## 40S ribosomal protein S6 (rps6.L) in Xenopus laevis [Q7ZYU0]

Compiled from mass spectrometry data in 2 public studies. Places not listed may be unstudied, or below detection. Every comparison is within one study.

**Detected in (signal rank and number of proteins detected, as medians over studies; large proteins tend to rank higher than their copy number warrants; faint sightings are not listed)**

- D11 blastomere	no. 59 of 430 (1 study)

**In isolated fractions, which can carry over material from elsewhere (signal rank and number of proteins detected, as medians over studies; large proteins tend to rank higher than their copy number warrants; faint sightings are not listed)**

- egg extract, sucrose gradient fraction	no. 150 of 2000 (1 study)
- D11 blastomere, aspirated subcellular portion	no. 180 of 1200 (1 study)